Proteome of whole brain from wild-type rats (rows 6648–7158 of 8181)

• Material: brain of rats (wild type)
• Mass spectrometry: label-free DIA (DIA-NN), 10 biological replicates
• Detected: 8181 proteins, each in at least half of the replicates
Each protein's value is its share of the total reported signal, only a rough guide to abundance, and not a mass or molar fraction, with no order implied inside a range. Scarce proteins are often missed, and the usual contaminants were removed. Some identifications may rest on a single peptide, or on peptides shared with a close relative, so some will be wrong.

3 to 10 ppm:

• A0A0G2JY70
• Acot3
• Adcy6
• Adss1
• Ag2
• Akap11
• Akap8l
• Aldoart2
• Alkbh7
• Ankdd1a
• Aox3
• Ap5z1
• Apbb1ip
• Aptx
• Arhgap27
• Ascc1
• Asic2
• Atp11a
• Atp9b
• Atxn1l
• Bbs2
• Bbs4
• Bcl10
• Bcl11b
• Bin3
• Bptf
• Bst2
• C1qtnf5
• C2
• C2cd2
• C9h2orf72
• Cables2
• Camta1
• Carmil3
• Casp7
• Cbfb
• Cbln4
• Ccdc149
• Cdh19
• Cdh9
• Cdk4
• Cdk7
• Cemip2
• Cggbp1
• Chchd7
• Chd2
• Chd5
• Chrna4
• Clic5
• Cmc4
• Cnn2
• Cnnm4
• Coa5
• Crlf3
• Cxxc1
• Cyp20a1
• Cyp2g1
• Dbr1
• Dck
• Dcp2
• Decr2
• Dnaaf10
• Dnaaf9
• Dolpp1
• Dph2
• Eapp
• Emilin1
• Epb41l5
• Epha8
• Erg28
• Erich5
• Errfi1
• F11r
• F1M1Y1
• Fadd
• Fam114a1
• Fam124a
• Fam151b
• Fam174a
• Fbxo45
• Fbxw2
• Fbxw8
• Fgd3
• Fgfr3
• Fhl3
• Fiz1
• Fndc3a
• Frg1
• Fstl1
• Ftmt
• Ftsj1
• Gabpa
• Gabra5
• Gas6
• Gbp2
• Gbp5
• Gemin6
• Gnpnat1
• Gpr26
• Gpt2
• Grik5
• Grwd1
• Gtf2a2
• Hbe1
• Hdac1
• Heg1
• Hmgcr
• Hpf1
• Hrg
• Htr1a
• Ifi35
• ifitm3
• Ifngr1
• Ift46
• Ift81
• Iftap
• Igfbp4
• Igfbp5
• Irak1
• Itgam
• Jak2
• Kank1
• Kcnj13
• Kcnk4
• Kcnn3
• Kctd4
• Kctd6
• Klhdc3
• Lbp
• Ldlrap1
• Lgals9
• Lifr
• LOC100174910
• LOC100361920
• Lonrf2
• Lrch1
• Lrch2
• Lrtm2
• Lyz1
• M0R7I5
• Maco1
• Man2a2
• Map2k5
• Map3k12
• Max
• Mbd2
• Mdm4
• Meaf6
• Med1
• Med27
• Med28
• Mettl27
• Mettl5
• Mfsd10
• Mrpl34
• Mthfr
• Mtus1
• N4bp1
• Nadsyn1
• Nalcn
• Ncoa1
• Ncor1
• Nectin3
• Nelfe
• Nmnat2
• Nmnat3
• Nol6
• Notch2
• Nr2c2
• Ntn1
• Nuak1
• Nudt18
• Nup188
• Olfml1
• Orm1
• Ostm1
• Pank2
• Pcbp4
• Pcdhgb7
• Pdcd2l
• Pdrg1
• Phf20l1
• Pik3r1
• Pip5k1b
• Plcxd2
• Plpp1
• Pml
• Pnoc
• Pogz
• Pold2
• Prag1
• Prkcq
• Prpf39
• Pusl1
• Q6AXM9 (RNA ligase 1)
• Qsox2
• Rapgef5
• Rasa2
• Rassf2
• Rbm15b
• Rbm45
• Rcbtb1
• Rdh10
• Rhpn2
• Rnf13
• Rnf146
• Rnf187
• Rnf34
• Rpp38
• Rprd2
• Rrp15
• Rwdd2b
• Samd4a
• Samd9l
• Sap130
• Sbspon
• Scap
• Scube2
• Sema4c
• Sema6a
• Sema6b
• Serpinb6b
• Serpinc1
• Sesn3
• Setd1a
• Sgk3
• Slc25a26
• Slc25a40
• Slc35b4
• Slc35e1
• Slc37a4
• Slc6a6
• Slc6a8
• Slitrk3
• Smad5
• Smarcad1
• Smim14
• Sobp
• Sorcs3
• Spock3
• Spred3
• Sspn
• Stk16
• Ston1
• Stxbp2
• Sybu
• Tapbpl
• Tm2d2
• Tmbim1
• Tmem161b
• Tmem229a
• Tmem243
• Tmem25
• Tmem260
• Tmem47
• Tmem63c
• Tmprss5
• Tmtc3
• Tox4
• Tpcn1
• Traf6
• Trak1
• Trim67
• Trim68
• Tspan6
• Ttc4
• Tubgcp6
• U2af1l4
• Ube2j1
• Uck2
• Uevld
• Usp48
• Uxs1
• Vav3
• Washc2
• Wdr35
• Wdsub1
• Wnk3
• Xpo4
• Yap1
• Yif1a
• Zc3hc1
• Zdhhc14
• Zfp598
• Zgpat
• Znf830

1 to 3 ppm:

| gene | protein |
| --- | --- |
| Acsm4 | Acyl-coenzyme A synthetase ACSM4, mitochondrial |
| Adcy7 | Adenylate cyclase type 7 |
| Afap1 | Actin filament-associated protein 1 |
| Aifm2 | Ferroptosis suppressor protein 1 |
| Alk | Tyrosine-protein kinase receptor |
| Ap4s1 |  |
| Apobec2 |  |
| Apoh |  |
| Appbp2 | Amyloid protein-binding protein 2 |
| Ascc2 | Activating signal cointegrator 1 complex subunit 2 |
| Atp11b | Phospholipid-transporting ATPase |
| B3galnt1 | UDP-GalNAc:beta-1,3-N-acetylgalactosaminyltransferase 1 |
| B3galt1 | Hexosyltransferase |
| Brms1l | Breast cancer metastasis-suppressor 1-like (Predicted), isoform CRA_b |
| Btaf1 | B-TFIID TATA-box binding protein associated factor 1 |
| Cabin1 | Calcineurin-binding protein cabin-1 |
| Casc3 | Protein CASC3 |
| Ccdc186 | Coiled-coil domain containing 186 |
| Ccdc88c | Coiled-coil domain containing 88C |
| Cd180 | CD180 molecule |
| Cd1d | Antigen-presenting glycoprotein CD1d |
| Cdc123 | Translation initiation factor eIF2 assembly protein |
| Cerk | Ceramide kinase |
| Chst1 | Carbohydrate sulfotransferase 1 |
| Ciao2a |  |
| Clip4 | CAP-Gly domain-containing linker protein 4 |
| Cndp1 | Beta-Ala-His dipeptidase |
| Cops9 | COP9 signalosome complex subunit 9 |
| Cox10 | Protoheme IX farnesyltransferase, mitochondrial |
| Ctdspl2 | CTD small phosphatase-like protein 2 |
| Ctf1 | Cardiotrophin-1 |
| Cyp2d5 | Cytochrome P450 |
| Cyp4f5 | Cytochrome P450 4F5 |
| Dennd2a | DENN domain containing 2A |
| Dhx8 | ATP-dependent RNA helicase DHX8 |
| Dido1 | Death-inducer obliterator 1 |
| Dnase1l1 | Deoxyribonuclease-1-like 1 |
| Dnttip2 | Deoxynucleotidyltransferase, terminal, interacting protein 2 |
| Dock6 | Dedicator of cytokinesis 6 |
| Dph1 | 2-(3-amino-3-carboxypropyl)histidine synthase subunit 1 |
| Dusp12 | Dual specificity protein phosphatase 12 |
| Dysf | Dysferlin |
| Egr3 | Early growth response protein 3 |
| Ep400 | E1A-binding protein p400 |
| Ephb1 | Ephrin type-B receptor 1 |
| F1M1J6 |  |
| Fam221a | Protein FAM221A |
| Fbln2 | Fibulin-2 |
| Fbxo27 | F-box protein 27 |
| Fbxo4 | F-box only protein 4 |
| Fbxw11 | F-box and WD repeat domain containing 11 |
| Fgd1 |  |
| Fgfr2 | Fibroblast growth factor receptor |
| Fkbp10 | peptidylprolyl isomerase |
| Frs2 | Fibroblast growth factor receptor substrate 2 |
| Gal | Galanin peptides |
| Gas1 |  |
| Glmp | Glycosylated lysosomal membrane protein |
| Gmeb1 | Glucocorticoid modulatory element-binding protein 1 |
| Gne | Bifunctional UDP-N-acetylglucosamine 2-epimerase/N-acetylmannosamine kinase |
| Gpn3 | GPN-loop GTPase 3 |
| Gpx7 | Glutathione peroxidase |
| Grifin | Grifin |
| Grin2d | Glutamate receptor ionotropic, NMDA 2D |
| Hba-a2 |  |
| Hp | Haptoglobin |
| Icam1 | Intercellular adhesion molecule 1 |
| Idnk | Probable gluconokinase |
| Ids | Iduronate 2-sulfatase |
| Ift20 | Intraflagellar transport 20 |
| Ift80 | Intraflagellar transport protein 80 homolog |
| Impa2 | Inositol monophosphatase 2 |
| Insyn2a | Inhibitory synaptic factor 2A |
| Ints9 | Integrator complex subunit 9 |
| Isg15 | Ubiquitin-like protein ISG15 |
| Itfg2 | Integrin alpha FG-GAP repeat containing 2 |
| Jund | Transcription factor JunD |
| Kcnj12 | ATP-sensitive inward rectifier potassium channel 12 |
| Kcnn2 | Small conductance calcium-activated potassium channel protein 2 |
| Kcnt2 | Potassium channel subfamily T member 2 |
| Kif13a | Kinesin family member 13A |
| Klhdc2 | Kelch domain-containing protein 2 |
| Klhl3 | Kelch-like protein 3 |
| Large1 | LARGE xylosyl- and glucuronyltransferase 1 |
| Lemd2 | LEM domain containing 2 |
| Letm2 | LETM1 domain-containing protein LETM2, mitochondrial |
| Lgals3bp | Galectin-3-binding protein |
| Lipt1 | Lipoyl amidotransferase LIPT1, mitochondrial |
| LOC102546963 |  |
| Lonp2 | Lon protease homolog 2, peroxisomal |
| Lpcat2 | Lysophosphatidylcholine acyltransferase 2 |
| Lpin3 | phosphatidate phosphatase |
| Lrba |  |
| Lrrc58 | Leucine rich repeat containing 58 |
| Ltbp4 | Latent-transforming growth factor beta-binding protein 4 |
| Ltv1 | Protein LTV1 homolog |
| Lyar | Cell growth-regulating nucleolar protein |
| Lztr1 |  |
| Macir | Macrophage immunometabolism regulator |
| Man1a1 | alpha-1,2-Mannosidase |
| Map3k13 | Mitogen-activated protein kinase kinase kinase 13 |
| Mapk9 |  |
| Mcmbp | Mini-chromosome maintenance complex-binding protein |
| Mcoln1 | Mucolipin TRP cation channel 1 |
| Mdk | Midkine |
| Mea1 | Male-enhanced antigen 1 |
| Med12 | Mediator complex subunit 12 |
| Med6 |  |
| Mindy3 | Ubiquitin carboxyl-terminal hydrolase MINDY |
| Mrto4 |  |
| Mthfs |  |
| Mtif3 | Translation initiation factor IF-3, mitochondrial |
| Mtmr3 | Phosphatidylinositol-3,5-bisphosphate 3-phosphatase MTMR3 |
| Mto1 | 5-taurinomethyluridine-[tRNA] synthase subunit MTO1, mitochondrial |
| Nadsyn1 |  |
| Nckap1l | NCK associated protein 1 like |
| Nde1 | Nuclear distribution protein nudE homolog 1 |
| Ndn | Necdin, MAGE family member |
| Neu4 | Sialidase-4 |
| Nhsl3 | NHS like 3 |
| Nip7 | 60S ribosome subunit biogenesis protein NIP7 homolog |
| Nlk | Serine/threonine-protein kinase NLK |
| Nod2 | Nucleotide-binding oligomerization domain-containing protein 2 |
| Nop10 | H/ACA ribonucleoprotein complex subunit 3 |
| Nphp4 | Nephrocystin 4 |
| Npr2 | Atrial natriuretic peptide receptor 2 |
| Nsd1 | Nuclear receptor binding SET domain protein 1 |
| Nudt13 | NAD(P)H pyrophosphatase NUDT13, mitochondrial |
| Oprm1 | Mu-type opioid receptor |
| Paqr8 | Progestin and adipoQ receptor family member 8 |
| Parp14 | Poly [ADP-ribose] polymerase |
| Parp9 | Parp9 protein |
| Pcdh8 | Protocadherin-8 |
| Pcolce | Procollagen C-endopeptidase enhancer 1 |
| Pdcd11 | Protein RRP5 homolog |
| Pdzd2 | PDZ domain-containing protein 2 |
| Pex12 | Peroxisome assembly protein 12 |
| Pex3 | Peroxisomal biogenesis factor 3 |
| Pfkfb4 | 6-phosphofructo-2-kinase/fructose-2,6-bisphosphatase 4 |
| Phc2 | Polyhomeotic homolog 2 |
| Phf6 | PHD finger protein 6 |
| Pip5kl1 | Phosphatidylinositol-4-phosphate 5-kinase-like 1 |
| Polr3c | DNA-directed RNA polymerase III subunit RPC3 |
| Polrmt | DNA-directed RNA polymerase |
| Pop1 | POP1 homolog, ribonuclease P/MRP subunit |
| Ppdpf | Pancreatic progenitor cell differentiation and proliferation factor |
| Ppp4r3b | Protein phosphatase 4, regulatory subunit 3B |
| Prmt7 | Protein arginine N-methyltransferase 7 |
| Psme4 | Proteasome activator complex subunit 4 |
| Ptprc | Receptor-type tyrosine-protein phosphatase C |
| Pxmp2 | Peroxisomal membrane protein 2 |
| Q5M845 | UPF0462 protein C4orf33 homolog |
| Rapgef3 | Rap guanine nucleotide exchange factor 3 |
| Rassf5 | Ras association domain-containing protein 5 |
| Rbm5 | RNA-binding protein 5 |
| Rcor1 | REST corepressor 1 |
| Rdh16 | Retinol dehydrogenase 16 |
| Rell1 | RELT-like 1 |
| Rfc5 | Replication factor C subunit 5 |
| RGD1560854 |  |
| Rhbdl3 | Rhomboid-related protein 3 |
| Riox2 | Ribosomal oxygenase 2 |
| Rit1 |  |
| Rln3 | Relaxin-3 |
| Rnaseh2a | Ribonuclease H2 subunit A |
| Rrp12 | Ribosomal RNA processing 12 |
| Rspry1 | Ring finger and SPRY domain containing 1 |
| Scyl3 | SCY1 like pseudokinase 3 |
| Sdhaf1 | Succinate dehydrogenase assembly factor 1, mitochondrial |
| Sec24d | SEC24 homolog D, COPII coat complex component |
| Sf3b6 | Splicing factor 3B, subunit 6 |
| Sgcb | Beta-sarcoglycan |
| Sil1 | Nucleotide exchange factor SIL1 |
| Slc13a3 | Na(+)/dicarboxylate cotransporter 3 |
| Slc17a8 | Vesicular glutamate transporter 3 |
| Slc22a4 | Solute carrier family 22 member 4 |
| Slc5a6 | Sodium-dependent multivitamin transporter |
| Slc6a15 | Sodium-dependent neutral amino acid transporter B(0)AT2 |
| Slc7a3 | Cationic amino acid transporter 3 |
| Slco1a4 | Solute carrier organic anion transporter family member 1A4 |
| Smarcd2 | SWI/SNF-related matrix-associated actin-dependent regulator of chromatin subfamily D member 2 |
| Smg9 | Nonsense-mediated mRNA decay factor SMG9 |
| Sowahc |  |
| Sp3 | Sp3 transcription factor |
| Spats2l | SPATS2-like protein |
| Ssh1 | protein-serine/threonine phosphatase |
| Sstr2 | Somatostatin receptor type 2 |
| Syf2 | Pre-mRNA-splicing factor SYF2 |
| Syt10 | Synaptotagmin-10 |
| Syt4 | Synaptotagmin-4 |
| Szt2 | SZT2 subunit of KICSTOR complex |
| Taf10 |  |
| Tafa2 |  |
| Tamalin | General receptor for phosphoinositides 1-associated scaffold protein |
| Tbc1d2b | TBC1 domain family, member 2B |
| Tbc1d9 | TBC1 domain family member 9 |
| Tbpl1 | TATA box-binding protein-like 1 |
| Tcn2 | Transcobalamin-2 |
| Tdp1 | Tyrosyl-DNA phosphodiesterase 1 |
| Tfe3 | Transcription factor binding to IGHM enhancer 3 |
| Thap11 | THAP domain-containing protein 11 |
| Thoc6 | THO complex subunit 6 homolog |
| Timp2 | Metalloproteinase inhibitor 2 |
| Tle4 | Transducin-like enhancer protein 4 |
| Tmem100 | Transmembrane protein 100 |
| Tmem134 | Transmembrane protein 134 |
| Tmem189 |  |
| Tmtc4 | dolichyl-phosphate-mannose--protein mannosyltransferase |
| Tprn | Taperin |
| Tpst1 | Protein-tyrosine sulfotransferase 1 |
| Traf3ip1 | TRAF3-interacting protein 1 |
| Trmt13 | tRNA:m(4)X modification enzyme TRM13 |
| Trmt61a | tRNA (adenine(58)-N(1))-methyltransferase catalytic subunit TRMT61A |
| Trpc4ap |  |
| Ubr7 | Ubiquitin protein ligase E3 component n-recognin 7 |
| Unc13b | Protein unc-13 homolog B |
| Unk | Unk zinc finger |
| Usf2 | Upstream stimulatory factor 2 |
| Usp12 | ubiquitinyl hydrolase 1 |
| Usp9y |  |
| Uxt | Protein UXT |
| Vwa5b1 | von Willebrand factor A domain containing 5B1 |
| Zc3h11a | Uncharacterized protein |
| Zdhhc3 | Palmitoyltransferase ZDHHC3 |
| Zfp219 |  |